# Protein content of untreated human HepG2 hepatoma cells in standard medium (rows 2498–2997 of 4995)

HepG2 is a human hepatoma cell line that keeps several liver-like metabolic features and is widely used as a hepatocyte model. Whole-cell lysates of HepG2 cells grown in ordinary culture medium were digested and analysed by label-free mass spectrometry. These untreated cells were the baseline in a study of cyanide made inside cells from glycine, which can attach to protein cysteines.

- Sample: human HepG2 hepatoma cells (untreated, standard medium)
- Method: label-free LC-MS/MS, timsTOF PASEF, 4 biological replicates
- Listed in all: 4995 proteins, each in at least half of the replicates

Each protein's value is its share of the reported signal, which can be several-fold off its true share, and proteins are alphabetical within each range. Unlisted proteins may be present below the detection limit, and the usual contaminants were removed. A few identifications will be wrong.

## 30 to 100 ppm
Gene,Protein
AAAS,Aladin
AARSD1,Alanyl-tRNA editing protein Aarsd1
AASS,"Alpha-aminoadipic semialdehyde synthase, mitochondrial"
AATF,Protein AATF
ABCB1,ATP-dependent translocase ABCB1
ABCF2,ATP-binding cassette sub-family F member 2
ABCF3,ATP-binding cassette sub-family F member 3
ABLIM1,Actin-binding LIM protein 1
ACAD9,"Complex I assembly factor ACAD9, mitochondrial"
ACSS1,"Acetyl-coenzyme A synthetase 2-like, mitochondrial"
ACTBL2,Beta-actin-like protein 2
ADAMTS20,A disintegrin and metalloproteinase with thrombospondin motifs 20
ADD3,Gamma-adducin
AFG3L2,Mitochondrial inner membrane m-AAA protease component AFG3L2
AGPAT1,1-acyl-sn-glycerol-3-phosphate acyltransferase alpha
AGPS,"Alkyldihydroxyacetonephosphate synthase, peroxisomal"
AGRN,Agrin
AHCYL1,S-adenosylhomocysteine hydrolase-like protein 1
AK6,Adenylate kinase isoenzyme 6
AKAP12,A-kinase anchor protein 12
AKAP8,A-kinase anchor protein 8
ALG1,Chitobiosyldiphosphodolichol beta-mannosyltransferase
ALG2,"Alpha-1,3/1,6-mannosyltransferase ALG2"
ALG5,Dolichyl-phosphate beta-glucosyltransferase
AP1G1,AP-1 complex subunit gamma-1
AP1G2,AP-1 complex subunit gamma-like 2
AP2A2,AP-2 complex subunit alpha-2
APIP,Methylthioribulose-1-phosphate dehydratase
AQR,RNA helicase aquarius
ARAP1,"Arf-GAP with Rho-GAP domain, ANK repeat and PH domain-containing protein 1"
ARFGAP3,ADP-ribosylation factor GTPase-activating protein 3
ARFIP2,Arfaptin-2
ARHGAP17,Rho GTPase-activating protein 17
ARHGAP35,Rho GTPase-activating protein 35
ARID1A,AT-rich interactive domain-containing protein 1A
ARID4B,AT-rich interactive domain-containing protein 4B
ARIH1,E3 ubiquitin-protein ligase ARIH1
ARL6IP4,ADP-ribosylation factor-like protein 6-interacting protein 4
ARL8B,ADP-ribosylation factor-like protein 8B
ARMCX3,Armadillo repeat-containing X-linked protein 3
ARPP19,cAMP-regulated phosphoprotein 19
ASCC3,Activating signal cointegrator 1 complex subunit 3
ASDURF,ASNSD1 upstream open reading frame protein
ASH2L,Set1/Ash2 histone methyltransferase complex subunit ASH2
ATAD1,Outer mitochondrial transmembrane helix translocase
ATAD2,ATPase family AAA domain-containing protein 2
ATG3,Ubiquitin-like-conjugating enzyme ATG3
ATP6AP1,V-type proton ATPase subunit S1
ATP6AP2,Renin receptor
ATP6V0A1,V-type proton ATPase 116 kDa subunit a 1
BACC1,BPTF-associated chromatin complex component 1
BAG4,BAG family molecular chaperone regulator 4
BAG5,BAG family molecular chaperone regulator 5
BCAR1,Breast cancer anti-estrogen resistance protein 1
BCKDHA,"2-oxoisovalerate dehydrogenase subunit alpha, mitochondrial"
BCL2L1,Bcl-2-like protein 1
BDH1,"D-beta-hydroxybutyrate dehydrogenase, mitochondrial"
BICD2,Protein bicaudal D homolog 2
BIRC6,Dual E2 ubiquitin-conjugating enzyme/E3 ubiquitin-protein ligase BIRC6
BLTP1,Bridge-like lipid transfer protein family member 1
BOD1,Biorientation of chromosomes in cell division protein 1
BRK1,Protein BRICK1
C11orf68,UPF0696 protein C11orf68
C11orf98,Uncharacterized protein C11orf98
C12orf57,Protein C10
C1orf122,Uncharacterized protein C1orf122
CAB39,Calcium-binding protein 39
CAPG,Macrophage-capping protein
CBL,E3 ubiquitin-protein ligase CBL
CCDC124,Coiled-coil domain-containing protein 124
CCDC134,Coiled-coil domain-containing protein 134
CCDC22,Coiled-coil domain-containing protein 22
CCDC25,Coiled-coil domain-containing protein 25
CCDC43,Coiled-coil domain-containing protein 43
CCDC50,Coiled-coil domain-containing protein 50
CCNB1,G2/mitotic-specific cyclin-B1
CCZ1,Vacuolar fusion protein CCZ1 homolog
CDC73,Parafibromin
CDK4,Cyclin-dependent kinase 4
CDKN2A,Cyclin-dependent kinase inhibitor 2A
CEBPZ,CCAAT/enhancer-binding protein zeta
CEP152,Centrosomal protein of 152 kDa
CERS2,Ceramide synthase 2
CERT1,Ceramide transfer protein
CETN2,Centrin-2
CHCHD1,Small ribosomal subunit protein mS37
CHMP3,Charged multivesicular body protein 3
CISD1,CDGSH iron-sulfur domain-containing protein 1
CISD2,CDGSH iron-sulfur domain-containing protein 2
CLPB,Mitochondrial disaggregase
CLPP,"ATP-dependent Clp protease proteolytic subunit, mitochondrial"
CLU,Clusterin
CMTR1,Cap-specific mRNA (nucleoside-2'-O-)-methyltransferase 1
CNOT1,CCR4-NOT transcription complex subunit 1
CNOT3,CCR4-NOT transcription complex subunit 3
COA7,Cytochrome c oxidase assembly factor 7
COG4,Conserved oligomeric Golgi complex subunit 4
COG5,Conserved oligomeric Golgi complex subunit 5
COG6,Conserved oligomeric Golgi complex subunit 6
COIL,Coilin
COMMD10,COMM domain-containing protein 10
COMMD9,COMM domain-containing protein 9
COPG2,Coatomer subunit gamma-2
COPS7A,COP9 signalosome complex subunit 7a
COQ8A,"Atypical kinase COQ8A, mitochondrial"
CORO1A,Coronin-1A
CORO7,Coronin-7
COX20,"Cytochrome c oxidase assembly protein COX20, mitochondrial"
COX7C,"Cytochrome c oxidase subunit 7C, mitochondrial"
CPE,Carboxypeptidase E
CPT2,"Carnitine O-palmitoyltransferase 2, mitochondrial"
CREBBP,CREB-binding protein
CRTAP,Cartilage-associated protein
CSTF3,Cleavage stimulation factor subunit 3
CTH,Cystathionine gamma-lyase
CTNNA2,Catenin alpha-2
CUL2,Cullin-2
CYFIP1,Cytoplasmic FMR1-interacting protein 1
DARS2,"Aspartate--tRNA ligase, mitochondrial"
DBR1,Lariat debranching enzyme
DCAF7,DDB1- and CUL4-associated factor 7
DCDC2,Doublecortin domain-containing protein 2
DCTN4,Dynactin subunit 4
DDX10,Probable ATP-dependent RNA helicase DDX10
DDX24,ATP-dependent RNA helicase DDX24
DDX3Y,ATP-dependent RNA helicase DDX3Y
DDX49,Probable ATP-dependent RNA helicase DDX49
DDX54,ATP-dependent RNA helicase DDX54
DECR2,"Peroxisomal 2,4-dienoyl-CoA reductase [(3E)-enoyl-CoA-producing]"
DHRS4,Dehydrogenase/reductase SDR family member 4
DIDO1,Death-inducer obliterator 1
DMD,Dystrophin
DNAJC19,Mitochondrial import inner membrane translocase subunit TIM14
DPM1,Dolichol-phosphate mannosyltransferase subunit 1
DR1,Protein Dr1
DRG2,Developmentally-regulated GTP-binding protein 2
DST,Dystonin
DUS3L,tRNA-dihydrouridine(47) synthase [NAD(P)(+)]-like
DUSP7,Dual specificity protein phosphatase 7
ECE1,Endothelin-converting enzyme 1
ECM2,Extracellular matrix protein 2
EDC3,Enhancer of mRNA-decapping protein 3
EIF2AK2,"Interferon-induced, double-stranded RNA-activated protein kinase"
EIPR1,EARP and GARP complex-interacting protein 1
ELP2,Elongator complex protein 2
EMC2,ER membrane protein complex subunit 2
ENOSF1,Mitochondrial enolase superfamily member 1
ENTPD5,Nucleoside diphosphate phosphatase ENTPD5
EPB41L1,Band 4.1-like protein 1
EPHX2,Bifunctional epoxide hydrolase 2
ERGIC1,Endoplasmic reticulum-Golgi intermediate compartment protein 1
ERLEC1,Endoplasmic reticulum lectin 1
ERLIN2,Erlin-2
ESYT2,Extended synaptotagmin-2
EXOSC1,Exosome complex component CSL4
EXOSC10,Exosome complex component 10
F11R,Junctional adhesion molecule A
FADS2,Acyl-CoA 6-desaturase
FAF1,FAS-associated factor 1
FAHD2A,"Oxaloacetate tautomerase FAHD2A, mitochondrial"
FAIM,Fas apoptotic inhibitory molecule 1
FAM120A,Constitutive coactivator of PPAR-gamma-like protein 1
FAM184B,Protein FAM184B
FCGRT,IgG receptor FcRn large subunit p51
FGFR4,Fibroblast growth factor receptor 4
FKBP9,Peptidyl-prolyl cis-trans isomerase FKBP9
FLII,Protein flightless-1 homolog
FNDC3B,Fibronectin type III domain-containing protein 3B
FNTA,Protein farnesyltransferase/geranylgeranyltransferase type-1 subunit alpha
FRG1,Protein FRG1
GAPVD1,GTPase-activating protein and VPS9 domain-containing protein 1
GAS2,Growth arrest-specific protein 2
GATC,"Glutamyl-tRNA(Gln) amidotransferase subunit C, mitochondrial"
GATD1,Glutamine amidotransferase-like class 1 domain-containing protein 1
GBF1,Golgi-specific brefeldin A-resistance guanine nucleotide exchange factor 1
GCC1,GRIP and coiled-coil domain-containing protein 1
GEMIN6,Gem-associated protein 6
GGA2,ADP-ribosylation factor-binding protein GGA2
GINS1,DNA replication complex GINS protein PSF1
GIPC2,PDZ domain-containing protein GIPC2
GMPPA,Mannose-1-phosphate guanylyltransferase regulatory subunit alpha
GNA11,Guanine nucleotide-binding protein subunit alpha-11
GOLGA1,Golgin subfamily A member 1
GOLGA4,Golgin subfamily A member 4
GOPC,Golgi-associated PDZ and coiled-coil motif-containing protein
GPATCH8,G patch domain-containing protein 8
GPC6,Glypican-6
GPN1,GPN-loop GTPase 1
GREB1,Protein GREB1
GRIPAP1,GRIP1-associated protein 1
GSDME,Gasdermin-E
GSK3A,Glycogen synthase kinase-3 alpha
GSKIP,GSK3B-interacting protein
GTF2B,Transcription initiation factor IIB
GTF3C5,General transcription factor 3C polypeptide 5
GUK1,Guanylate kinase
HAAO,"3-hydroxyanthranilate 3,4-dioxygenase"
HCCS,Holocytochrome c-type synthase
HDDC2,5'-deoxynucleotidase HDDC2
HDHD2,Haloacid dehalogenase-like hydrolase domain-containing protein 2
HDHD3,Haloacid dehalogenase-like hydrolase domain-containing protein 3
HEATR3,HEAT repeat-containing protein 3
HELZ2,3'-5' exoribonuclease HELZ2
HERC1,Probable E3 ubiquitin-protein ligase HERC1
HGH1,Protein HGH1 homolog
HINT3,Adenosine 5'-monophosphoramidase HINT3
HIRIP3,HIRA-interacting protein 3
HP1BP3,Heterochromatin protein 1-binding protein 3
HPCAL1,Hippocalcin-like protein 1
HSPA2,Heat shock-related 70 kDa protein 2
IAH1,Isoamyl acetate-hydrolyzing esterase 1 homolog
IBA57,"Iron-sulfur cluster assembly factor IBA57, mitochondrial"
IFT25,Intraflagellar transport protein 25 homolog
IGSF1,Immunoglobulin superfamily member 1
IKBKG,NF-kappa-B essential modulator
IL6ST,Interleukin-6 receptor subunit beta
ILK,Scaffold protein ILK
INPP1,Inositol polyphosphate 1-phosphatase
IRF2BP1,Interferon regulatory factor 2-binding protein 1
IRF3,Interferon regulatory factor 3
ISG15,Ubiquitin-like protein ISG15
ISY1,Pre-mRNA-splicing factor ISY1 homolog
ISYNA1,Inositol-3-phosphate synthase 1
ITCH,E3 ubiquitin-protein ligase Itchy homolog
ITGA1,Integrin alpha-1
ITPKA,Inositol-trisphosphate 3-kinase A
ITPR2,"Inositol 1,4,5-trisphosphate-gated calcium channel ITPR2"
KANK1,KN motif and ankyrin repeat domain-containing protein 1
KCMF1,E3 ubiquitin-protein ligase KCMF1
KIF11,Kinesin-like protein KIF11
KIFBP,KIF-binding protein
KLC1,Kinesin light chain 1
KLF16,Krueppel-like factor 16
LAMB2,Laminin subunit beta-2
LAMC1,Laminin subunit gamma-1
LAMTOR2,Ragulator complex protein LAMTOR2
LAMTOR5,Ragulator complex protein LAMTOR5
LARP4,La-related protein 4
LARS2,"Leucine--tRNA ligase, mitochondrial"
LAS1L,Ribosomal biogenesis protein LAS1L
LDAH,Lipid droplet-associated hydrolase
LGALSL,Galectin-related protein
LHPP,Phospholysine phosphohistidine inorganic pyrophosphate phosphatase
LIN28B,Protein lin-28 homolog B
LLPH,Protein LLP homolog
LMF2,Lipase maturation factor 2
LMNB2,Lamin-B2
LPCAT1,Lysophosphatidylcholine acyltransferase 1
LRBA,Lipopolysaccharide-responsive and beige-like anchor protein
LRRC1,Leucine-rich repeat-containing protein 1
LSR,Lipolysis-stimulated lipoprotein receptor
LTV1,Protein LTV1 homolog
MAGED1,Melanoma-associated antigen D1
MALT1,Mucosa-associated lymphoid tissue lymphoma translocation protein 1
MAP2K3,Dual specificity mitogen-activated protein kinase kinase 3
MBNL3,Muscleblind-like protein 3
MCAM,Cell surface glycoprotein MUC18
MCAT,"Malonyl-CoA-acyl carrier protein transacylase, mitochondrial"
MCEE,"Methylmalonyl-CoA epimerase, mitochondrial"
MCM3AP,Germinal-center associated nuclear protein
MDN1,Midasin
MED16,Mediator of RNA polymerase II transcription subunit 16
METTL14,N(6)-adenosine-methyltransferase non-catalytic subunit METTL14
METTL3,N(6)-adenosine-methyltransferase catalytic subunit METTL3
MIA2,Melanoma inhibitory activity protein 2
MIEN1,Migration and invasion enhancer 1
MIPEP,Mitochondrial intermediate peptidase
MIX23,Protein MIX23
MMAB,Corrinoid adenosyltransferase MMAB
MNAT1,CDK-activating kinase assembly factor MAT1
MOCOS,Molybdenum cofactor sulfurase
MORF4L1,Mortality factor 4-like protein 1
MPZL1,Myelin protein zero-like protein 1
MRPL14,Large ribosomal subunit protein uL14m
MRPL16,Large ribosomal subunit protein uL16m
MRPL28,Large ribosomal subunit protein bL28m
MRPL41,Large ribosomal subunit protein mL41
MRPL55,Large ribosomal subunit protein mL55
MRPL57,Large ribosomal subunit protein mL63
MRPS18A,Large ribosomal subunit protein mL66
MRPS18C,Small ribosomal subunit protein bS18m
MRPS24,Small ribosomal subunit protein uS3m
MTA3,Metastasis-associated protein MTA3
MTERF3,"Transcription termination factor 3, mitochondrial"
MTG1,Mitochondrial ribosome-associated GTPase 1
MTX2,Metaxin-2
MYD88,Myeloid differentiation primary response protein MyD88
NAGK,N-acetyl-D-glucosamine kinase
NCBP3,Nuclear cap-binding protein subunit 3
NDUFA7,NADH dehydrogenase [ubiquinone] 1 alpha subcomplex subunit 7
NDUFA8,NADH dehydrogenase [ubiquinone] 1 alpha subcomplex subunit 8
NDUFB6,NADH dehydrogenase [ubiquinone] 1 beta subcomplex subunit 6
NEB,Nebulin
NEDD4,E3 ubiquitin-protein ligase NEDD4
NEK9,Serine/threonine-protein kinase Nek9
NELFCD,Negative elongation factor C/D
NENF,Neudesin
NFATC2IP,NFATC2-interacting protein
NIT1,Deaminated glutathione amidase
NOL11,Nucleolar protein 11
NOL6,Nucleolar protein 6
NOP16,Nucleolar protein 16
NOSIP,Nitric oxide synthase-interacting protein
NSUN4,5-cytosine rRNA methyltransferase NSUN4
NSUN5,28S rRNA (cytosine-C(5))-methyltransferase
NTPCR,Cancer-related nucleoside-triphosphatase
NUDCD3,NudC domain-containing protein 3
NUMA1,Nuclear mitotic apparatus protein 1
NUP107,Nuclear pore complex protein Nup107
NUP153,Nuclear pore complex protein Nup153
NUP188,Nucleoporin NUP188
NUP210,Nuclear pore membrane glycoprotein 210
OBSL1,Obscurin-like protein 1
OSBPL11,Oxysterol-binding protein-related protein 11
OXLD1,Oxidoreductase-like domain-containing protein 1
P3H3,Prolyl 3-hydroxylase 3
PALM2AKAP2,PALM2-AKAP2 fusion protein
PALMD,Palmdelphin
PARD3,Partitioning defective 3 homolog
PARVA,Alpha-parvin
PAXX,Protein PAXX
PCID2,PCI domain-containing protein 2
PCNP,PEST proteolytic signal-containing nuclear protein
PDF,"Peptide deformylase, mitochondrial"
PDLIM2,PDZ and LIM domain protein 2
PDXP,Chronophin
PIGK,GPI-anchor transamidase
PIGS,GPI-anchor transamidase component PIGS
PIN4,Peptidyl-prolyl cis-trans isomerase NIMA-interacting 4
PIP4K2A,Phosphatidylinositol 5-phosphate 4-kinase type-2 alpha
PLAA,Phospholipase A-2-activating protein
PLD1,Phospholipase D1
PLD3,5'-3' exonuclease PLD3
PML,Protein PML
POLR1A,DNA-directed RNA polymerase I subunit RPA1
POLR1D,DNA-directed RNA polymerases I and III subunit RPAC2
POLR2A,DNA-directed RNA polymerase II subunit RPB1
POLR2D,DNA-directed RNA polymerase II subunit RPB4
POLR2I,DNA-directed RNA polymerase II subunit RPB9
POLR3D,DNA-directed RNA polymerase III subunit RPC4
PPIE,Peptidyl-prolyl cis-trans isomerase E
PPIH,Peptidyl-prolyl cis-trans isomerase H
PPP2R5D,Serine/threonine-protein phosphatase 2A 56 kDa regulatory subunit delta isoform
PPP2R5E,Serine/threonine-protein phosphatase 2A 56 kDa regulatory subunit epsilon isoform
PPP6R1,Serine/threonine-protein phosphatase 6 regulatory subunit 1
PPP6R2,Serine/threonine-protein phosphatase 6 regulatory subunit 2
PPWD1,Peptidylprolyl isomerase domain and WD repeat-containing protein 1
PRCC,Proline-rich protein PRCC
PRKAA1,5'-AMP-activated protein kinase catalytic subunit alpha-1
PRKAR1B,cAMP-dependent protein kinase type I-beta regulatory subunit
PRPF3,U4/U6 small nuclear ribonucleoprotein Prp3
PSMB8,Proteasome subunit beta type-8
PSMG3,Proteasome assembly chaperone 3
PTAR1,Protein prenyltransferase alpha subunit repeat-containing protein 1
PTK2,Focal adhesion kinase 1
PUM1,Pumilio homolog 1
Q6ZSR9,Uncharacterized protein FLJ45252
QTRT2,Queuine tRNA-ribosyltransferase accessory subunit 2
RAB2B,Ras-related protein Rab-2B
RAB3GAP2,Rab3 GTPase-activating protein non-catalytic subunit
RAB4A,Ras-related protein Rab-4A
RAB5B,Ras-related protein Rab-5B
RAB8A,Ras-related protein Rab-8A
RABEP1,Rab GTPase-binding effector protein 1
RABGGTA,Geranylgeranyl transferase type-2 subunit alpha
RABL6,Rab-like protein 6
RALBP1,RalA-binding protein 1
RANBP9,Ran-binding protein 9
RAP2B,Ras-related protein Rap-2b
RB1CC1,RB1-inducible coiled-coil protein 1
RBBP6,E3 ubiquitin-protein ligase RBBP6
RBM15,RNA-binding protein 15
RBM19,Probable RNA-binding protein 19
RBM26,RNA-binding protein 26
RBM27,RNA-binding protein 27
RCOR1,REST corepressor 1
RDH13,Retinol dehydrogenase 13
RDH14,Retinol dehydrogenase 14
RELCH,RAB11-binding protein RELCH
RER1,Protein RER1
RFC1,Replication factor C subunit 1
RIC8A,Chaperone Ric-8A
RIOK2,Serine/threonine-protein kinase RIO2
RMDN3,Regulator of microtubule dynamics protein 3
RNASEH2A,Ribonuclease H2 subunit A
RNF213,E3 ubiquitin-protein ligase RNF213
RNF7,RING-box protein 2
RPAP3,RNA polymerase II-associated protein 3
RPS6KA1,Ribosomal protein S6 kinase alpha-1
RPUSD2,Pseudouridylate synthase RPUSD2
RRP1,Ribosomal RNA processing protein 1 homolog A
RRP7A,Ribosomal RNA-processing protein 7 homolog A
RTF1,RNA polymerase-associated protein RTF1 homolog
RTKN,Rhotekin
RWDD1,RWD domain-containing protein 1
S100A10,Protein S100-A10
SAG,S-arrestin
SCAF8,SR-related and CTD-associated factor 8
SCLY,Selenocysteine lyase
SCYL1,N-terminal kinase-like protein
SEC24B,Protein transport protein Sec24B
SEC61A1,Protein transport protein Sec61 subunit alpha isoform 1
SEPHS2,"Selenide, water dikinase 2"
SERPINF1,Pigment epithelium-derived factor
SETD3,Actin-histidine N-methyltransferase
SHMT1,"Serine hydroxymethyltransferase, cytosolic"
SLC12A4,Solute carrier family 12 member 4
SLC39A4,Zinc transporter ZIP4
SLC5A6,Sodium-dependent multivitamin transporter
SLK,STE20-like serine/threonine-protein kinase
SMARCAD1,SWI/SNF-related matrix-associated actin-dependent regulator of chromatin subfamily A containing DEAD/H box 1
SMCHD1,Structural maintenance of chromosomes flexible hinge domain-containing protein 1
SMPD4,Sphingomyelin phosphodiesterase 4
SNAP29,Synaptosomal-associated protein 29
SPC24,Kinetochore protein Spc24
SPRYD4,SPRY domain-containing protein 4
SPTLC2,Serine palmitoyltransferase 2
SRRM1,Serine/arginine repetitive matrix protein 1
SSU72,RNA polymerase II subunit A C-terminal domain phosphatase SSU72
ST6GAL1,"Beta-galactoside alpha-2,6-sialyltransferase 1"
STARD7,"StAR-related lipid transfer protein 7, mitochondrial"
STAT5B,Signal transducer and activator of transcription 5B
STIM1,Stromal interaction molecule 1
STX18,Syntaxin-18
SUGP1,SURP and G-patch domain-containing protein 1
SUOX,"Sulfite oxidase, mitochondrial"
SYMPK,Symplekin
SYNE2,Nesprin-2
SYNJ2BP,Synaptojanin-2-binding protein
SYVN1,E3 ubiquitin-protein ligase synoviolin
TACC1,Transforming acidic coiled-coil-containing protein 1
TAF10,Transcription initiation factor TFIID subunit 10
TAPBP,Tapasin
TBC1D9B,TBC1 domain family member 9B
TBCD,Tubulin-specific chaperone D
TCAF1,TRPM8 channel-associated factor 1
TCEA3,Transcription elongation factor A protein 3
TES,Testin
TFAM,"Transcription factor A, mitochondrial"
TGFBR3,Transforming growth factor beta receptor type 3
THEM6,Protein THEM6
THOC1,THO complex subunit 1
THOC6,THO complex subunit 6
THTPA,Thiamine-triphosphatase
THUMPD3,tRNA (guanine(6)-N(2))-methyltransferase THUMP3
THYN1,Thymocyte nuclear protein 1
TIMM23,Mitochondrial import inner membrane translocase subunit Tim23
TM9SF1,Transmembrane 9 superfamily member 1
TMA16,Translation machinery-associated protein 16
TMED5,Transmembrane emp24 domain-containing protein 5
TOM1L1,TOM1-like protein 1
TOP1MT,"DNA topoisomerase I, mitochondrial"
TRIM27,Zinc finger protein RFP
TRIM33,E3 ubiquitin-protein ligase TRIM33
TRUB1,Pseudouridylate synthase TRUB1
TSG101,Tumor susceptibility gene 101 protein
TTC9C,Tetratricopeptide repeat protein 9C
TUBB2A,Tubulin beta-2A chain
TXNRD2,"Thioredoxin reductase 2, mitochondrial"
UBE2Z,Ubiquitin-conjugating enzyme E2 Z
UBE4A,Ubiquitin conjugation factor E4 A
UBE4B,Ubiquitin conjugation factor E4 B
UBL7,Ubiquitin-like protein 7
UBR5,E3 ubiquitin-protein ligase UBR5
UGT2B7,UDP-glucuronosyltransferase 2B7
UHRF1,E3 ubiquitin-protein ligase UHRF1
UNC119B,Protein unc-119 homolog B
UNG,Uracil-DNA glycosylase
USP1,Ubiquitin carboxyl-terminal hydrolase 1
USP11,Ubiquitin carboxyl-terminal hydrolase 11
USP15,Ubiquitin carboxyl-terminal hydrolase 15
USP24,Ubiquitin carboxyl-terminal hydrolase 24
UTP4,U3 small nucleolar RNA-associated protein 4 homolog
VASN,Vasorin
VPS25,Vacuolar protein-sorting-associated protein 25
VPS33B,Vacuolar protein sorting-associated protein 33B
VTI1B,Vesicle transport through interaction with t-SNAREs homolog 1B
WBP11,WW domain-binding protein 11
WDR33,pre-mRNA 3' end processing protein WDR33
WDR55,WD repeat-containing protein 55
WDR6,tRNA (34-2'-O)-methyltransferase regulator WDR6
WDR75,WD repeat-containing protein 75
WDR82,WD repeat-containing protein 82
WRAP53,Telomerase Cajal body protein 1
XAB2,Pre-mRNA-splicing factor SYF1
XPNPEP3,Xaa-Pro aminopeptidase 3
YIPF3,Protein YIPF3
YME1L1,ATP-dependent zinc metalloprotease YME1L1
YTHDC1,YTH domain-containing protein 1
YTHDF2,YTH domain-containing family protein 2
ZC3H4,Zinc finger CCCH domain-containing protein 4
ZC3HAV1L,Zinc finger CCCH-type antiviral protein 1-like
ZC3HC1,Zinc finger C3HC-type protein 1
ZFP91,E3 ubiquitin-protein ligase ZFP91
ZFPL1,Zinc finger protein-like 1
ZGPAT,Zinc finger CCCH-type with G patch domain-containing protein
ZNF512B,Zinc finger protein 512B
ZNF622,Cytoplasmic 60S subunit biogenesis factor ZNF622
ZNF706,Zinc finger protein 706
ZNF830,Zinc finger protein 830